Ovis aries JEQ12_017318 Superoxide dismutase [Cu-Zn]

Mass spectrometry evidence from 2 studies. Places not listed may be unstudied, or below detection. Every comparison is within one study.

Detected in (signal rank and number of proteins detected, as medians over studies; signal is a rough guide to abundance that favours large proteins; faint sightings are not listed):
liver  rank 1600 of 4800 (1 study)

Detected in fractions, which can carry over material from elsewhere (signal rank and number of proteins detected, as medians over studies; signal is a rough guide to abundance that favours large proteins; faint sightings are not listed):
amniotic epithelial cells, microvesicle-depleted culture medium  rank 450 of 2100 (1 study)
amniotic epithelial cells, culture medium  rank 520 of 2400 (1 study)